Title: Prelid3b, PRELI domain containing protein 3B, Mus musculus

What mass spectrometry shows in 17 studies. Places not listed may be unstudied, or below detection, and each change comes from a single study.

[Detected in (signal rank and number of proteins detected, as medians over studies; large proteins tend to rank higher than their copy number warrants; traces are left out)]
* lens fiber cells — #910 of 2300 (1 study)
* brown adipose tissue — #3000 of 6600 (2 studies)
* IMG microglial cells — #3400 of 7300 (1 study)
* cortical astrocytes — #3900 of 6500 (1 study)
* Hepa 1-6 cells — #4300 of 7800 (1 study)
* Neuro-2a cells — #4400 of 7200 (2 studies, 4300 to 4600)
* intestinal epithelial cells — #4900 of 7300 (1 study)

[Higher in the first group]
* membrane fraction of bone marrow cells from INR leukemic mice co-cultured with bone marrow endothelial cells; Compound 27 Elovl1 inhibitor (7 days) vs vehicle: 2.6x (n=3)
* primary CD4+ T cells from mice transduced with an empty vector; CD3/CD28 activation for 24 h vs non-stimulated, empty vector: quantified only in Control 24 h (n=4)
* primary CD4+ T cells from mice transduced with an empty vector; CD3/CD28 activation for 48 h vs non-stimulated, empty vector: quantified only in Control 48 h (n=4)
* CD8+ T cells from wild-type mice; CD3/CD28 stimulation for 48 h vs not stimulated, Foxk1 knockout: quantified only in KO 48 h (n=4)
* ultrapure mitochondria isolated from hearts of 17-week-old mice; Ssbp1 knockout vs control: 1.8x (n=5)
* immortalized mouse macrophages with CRISPR MARCKS knockout; LPS (6 h) vs untreated, in MARCKS knockout cells: 4.1x (n=3)
* subcutaneous white adipose tissue of male C57BL/6J mice; cold (5 °C) vs thermoneutral (30 °C), 3 weeks: quantified only in sWAT cold (n=5)

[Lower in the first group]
* EpCAM+ colonic epithelial cells sorted from distal colon of C57BL/6 mice; wild-type C. rodentium-attached cells (6 dpi) vs uninfected: 1.5x (n=3)
* EpCAM+ colonic epithelial cells sorted from distal colon of C57BL/6 mice; CRM12 C. rodentium-attached cells (6 dpi) vs uninfected: 1.4x (n=3)
* EpCAM+ colonic epithelial cells sorted from distal colon of C57BL/6 mice; C. rodentium-attached vs non-attached cells, wild-type infection at 6 dpi: 1.4x (n=3)
* right ventricle of mice; Pkp2 conditional knockout vs control: 2.8x (n=5)